## rplN – Large ribosomal subunit protein uL14 in Proteus mirabilis

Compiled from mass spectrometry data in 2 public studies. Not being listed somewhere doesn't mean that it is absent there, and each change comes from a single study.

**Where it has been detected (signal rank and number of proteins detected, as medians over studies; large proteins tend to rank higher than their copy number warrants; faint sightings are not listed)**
biofilm (Proteus mirabilis with Escherichia coli) — #82 of 5300 (1 study)
biofilm (Proteus mirabilis with Escherichia coli with Enterococcus faecalis) — #85 of 5700 (1 study)
biofilm (Proteus mirabilis with Enterococcus faecalis) — #100 of 5000 (1 study)
cultured cells — #95 of 1700 (1 study)